## Mouse MC38 colorectal cancer liver metastases versus intact liver: decellularized, ECM-enriched tissue

MC38 mouse colon cancer cells were injected into the spleen of female C57BL/6 mice, and the spleen was then removed. The cells travelled through the portal vein and formed liver metastases, which were excised about two weeks later; control mice had mock surgery. Metastases and intact livers were decellularized with mild detergent and biochemically enriched for the insoluble extracellular matrix before label-free proteomics.

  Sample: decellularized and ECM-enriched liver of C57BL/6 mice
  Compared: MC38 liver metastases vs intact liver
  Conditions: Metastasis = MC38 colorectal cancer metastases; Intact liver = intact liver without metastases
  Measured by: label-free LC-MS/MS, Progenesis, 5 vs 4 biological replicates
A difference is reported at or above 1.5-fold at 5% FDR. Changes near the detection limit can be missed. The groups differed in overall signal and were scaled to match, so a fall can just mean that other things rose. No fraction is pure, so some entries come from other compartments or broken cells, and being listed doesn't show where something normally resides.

Of 118 proteins tested, 34 were higher and 32 lower in “Metastasis” than in “Intact liver”.

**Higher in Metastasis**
  Kpna2, Importin subunit alpha-1 | 46-fold, 5/5 agree, q=5e-07
  Hspb1, Heat shock protein beta-1 | 31-fold, 5/5 agree, q=8e-08
  Trio, Triple functional domain protein | 25-fold, 5/5 agree, q=3e-07
  Slc4a4, Electrogenic sodium bicarbonate cotransporter 1 | 24-fold, 5/5 agree, q=2e-06
  Vcan, Versican core protein | 22-fold, 5/5 agree, q=1e-06
  Prdx2, Peroxiredoxin-2 | 22-fold, 5/5 agree, q=5e-07
  Mcrip1, Mapk-regulated corepressor-interacting protein 1 | 21-fold, 5/5 agree, q=3e-07
  S100a11, Protein S100-A11 | 20-fold, 5/5 agree, q=2e-07
  Clasp1/Clasp2, CLIP-associating protein 1 | 19-fold, 5/5 agree, q=5e-07
  Plekha2, Pleckstrin homology domain-containing family A member 2 | 17-fold, 5/5 agree, q=2e-06
  Anxa1/Arid1a, Annexin A1 | 17-fold, 5/5 agree, q=5e-07
  Cnn2, Calponin-2 | 16-fold, 5/5 agree, q=3e-07
  Tns3, Tensin-3 | 16-fold, 5/5 agree, q=3e-07
  Ywhah/Sfn, 14-3-3 protein eta | 15-fold, 5/5 agree, q=6e-07
  Sparc, SPARC | 15-fold, 5/5 agree, q=8e-07
  Wdr26, WD repeat-containing protein 26 | 13-fold, 5/5 agree, q=3e-05
  Skt, Sickle tail protein | 13-fold, 5/5 agree, q=7e-06
  Snx17, Sorting nexin-17 | 12-fold, 5/5 agree, q=2e-06
  Irf2bpl, Probable E3 ubiquitin-protein ligase IRF2BPL | 12-fold, 5/5 agree, q=0.0001
  Puf60, Poly(U)-binding-splicing factor PUF60 | 12-fold, 5/5 agree, q=9e-07
  Ncdn, Neurochondrin | 10-fold, 5/5 agree, q=5e-07
  Pdlim7, PDZ and LIM domain protein 7 | 9.4-fold, 5/5 agree, q=5e-07
  Fbln2, Fibulin-2 | 9.4-fold, 5/5 agree, q=6e-06
  Hip1r, Huntingtin-interacting protein 1-related protein | 9.4-fold, 5/5 agree, q=9e-07
  Cdv3, Protein CDV3 | 8.2-fold, 5/5 agree, q=1e-06
  Bzw2, eIF5-mimic protein 1 | 8.1-fold, 5/5 agree, q=2e-06
  Dclk1, Serine/threonine-protein kinase DCLK1 | 8.1-fold, 5/5 agree, q=8e-06
  Isg15/Ifnl2, Ubiquitin-like protein ISG15 | 7-fold, 5/5 agree, q=8e-06
  Smad3, Mothers against decapentaplegic homolog 3 | 7-fold, 5/5 agree, q=1e-06
  Smad1, Mothers against decapentaplegic homolog 1 | 6.7-fold, 5/5 agree, q=6e-06
  Stk25/Stk26/Stk24, Serine/threonine-protein kinase 25 | 6.3-fold, 5/5 agree, q=9e-07
  Mon2, Protein MON2 homolog | 6.3-fold, 5/5 agree, q=2e-06
  Fn1, Fibronectin | 5.6-fold, 5/5 agree, q=1e-05
  Sh3glb2, Endophilin-B2 | 5-fold, 5/5 agree, q=4e-05

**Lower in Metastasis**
  Aldh1b1, Aldehyde dehydrogenase X, mitochondrial | 12-fold, 3/3 agree, q=5e-05
  Dbt, Lipoamide acyltransferase component of branched-chain alpha-keto acid dehydrogenase complex, mitochondrial | 11-fold, 5/5 agree, q=1e-05
  Mttp, Microsomal triglyceride transfer protein large subunit | 7.4-fold, 5/5 agree, q=0.0003
  Ugt2b17, UDP-glucuronosyltransferase 2B17 | 5.8-fold, 5/5 agree, q=0.0004
  Ces3a/Ces3b, Carboxylesterase 3A | 5.1-fold, 5/5 agree, q=4e-05
  Abat, 4-aminobutyrate aminotransferase, mitochondrial | 4.9-fold, 5/5 agree, q=0.006
  Gcdh, Glutaryl-CoA dehydrogenase, mitochondrial | 4.1-fold, 5/5 agree, q=3e-05
  Atp5f1b, ATP synthase F(1) complex catalytic subunit beta, mitochondrial | 3.9-fold, 5/5 agree, q=4e-06
  Sardh, Sarcosine dehydrogenase, mitochondrial | 3.6-fold, 5/5 agree, q=0.0001
  Isoc2a, Isochorismatase domain-containing protein 2A | 3.5-fold, 5/5 agree, q=0.003
  Cyp2c40, Cytochrome P450 2C40 | 3.3-fold, 5/5 agree, q=0.002
  Decr1, 2,4-dienoyl-CoA reductase [(3E)-enoyl-CoA-producing], mitochondrial | 3.3-fold, 5/5 agree, q=0.002
  Acaa2, 3-ketoacyl-CoA thiolase, mitochondrial | 2.9-fold, 5/5 agree, q=0.0001
  Acsm1, Acyl-coenzyme A synthetase ACSM1, mitochondrial | 2.9-fold, 5/5 agree, q=0.005
  Aldh1l1/Aldh1l2, Cytosolic 10-formyltetrahydrofolate dehydrogenase | 2.7-fold, 5/5 agree, q=0.0002
  Hadh, Hydroxyacyl-coenzyme A dehydrogenase, mitochondrial | 2.7-fold, 5/5 agree, q=0.002
  Agxt, Alanine--glyoxylate aminotransferase | 2.6-fold, 5/5 agree, q=0.008
  Cps1, Carbamoyl-phosphate synthase [ammonia], mitochondrial | 2.4-fold, 5/5 agree, q=0.001
  Gls2, Glutaminase liver isoform, mitochondrial | 2.4-fold, 3/3 agree, q=0.02
  P4hb, Protein disulfide-isomerase | 2.3-fold, 5/5 agree, q=0.003
  Ugt1a1/Ugt1a2, UDP-glucuronosyltransferase 1A1 | 2.2-fold, 5/5 agree, q=0.01
  Suclg2, Succinate--CoA ligase [GDP-forming] subunit beta, mitochondrial | 2.1-fold, 5/5 agree, q=0.008
  Gnmt, Glycine N-methyltransferase | 2-fold, 5/5 agree, q=0.01
  Erp44, Endoplasmic reticulum resident protein 44 | 2-fold, 5/5 agree, q=0.008
  Atp5f1a, ATP synthase F(1) complex subunit alpha, mitochondrial | 2-fold, 5/5 agree, q=0.005
  Col4a3, Collagen alpha-3(IV) chain | 2-fold, 5/5 agree, q=0.004
  Cyp2c29/Cyp2c39, Cytochrome P450 2C29 | 2-fold, 5/5 agree, q=0.02
  Mfap4, Microfibril-associated glycoprotein 4 | 2-fold, 5/5 agree, q=0.02
  Hspd1, 60 kDa heat shock protein, mitochondrial | 1.9-fold, 5/5 agree, q=0.003
  Fabp1, Fatty acid-binding protein, liver | 1.9-fold, 5/5 agree, q=0.007
  Cox6b1, Cytochrome c oxidase subunit 6B1 | 1.9-fold, 5/5 agree, q=0.008
  Mtco2, Cytochrome c oxidase subunit 2 | 1.8-fold, 5/5 agree, q=0.03

The proteoglycan versican and the matrix glycoproteins SPARC, fibulin-2 and fibronectin are higher in the metastatic matrix, as are annexin A1 and its binding partner S100-A11. Most of the proteins lower in metastases are hepatocyte metabolic enzymes, such as carbamoyl-phosphate synthase, alanine-glyoxylate aminotransferase, liver glutaminase and cytochrome P450 2C enzymes, together with mitochondrial proteins. Because matrix preparations retain many cellular proteins, much of this comparison reflects tumour tissue replacing hepatocytes rather than matrix remodelling alone. The study used three mice per group, so the five metastasis and four intact-liver replicates include technical repeats of the same samples.